Title: Uncharacterized protein (SAUSA300_0592) in Staphylococcus aureus [A0A0H2XE39]

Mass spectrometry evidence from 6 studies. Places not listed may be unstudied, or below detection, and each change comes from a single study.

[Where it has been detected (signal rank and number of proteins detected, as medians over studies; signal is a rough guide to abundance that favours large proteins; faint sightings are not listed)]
- cultured cells	rank 870 of 1500 (5 studies, 670 to 1000)

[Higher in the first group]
- 500 µM 2,2-dipyridyl (6 h) vs untreated [Staphylococcus aureus USA300 LAC wild-type cells grown in TSB]: 1.7-fold (n=3)
- cefazolin (16 µg/mL) vs untreated [Staphylococcus aureus USA300 JE2 cultures in BHI broth]: 1.6-fold (n=3)
- growth on bovine serum vs growth on BHI [Staphylococcus aureus JE2 (MRSA) cultures grown on agar]: 1.7-fold (n=5)
- growth in milk vs growth on BHI [Staphylococcus aureus JE2 (MRSA) cultures grown on agar]: 2.5-fold (n=5)
- growth in milk vs growth on bovine serum [Staphylococcus aureus JE2 (MRSA) cultures grown on agar]: 1.6-fold (n=5)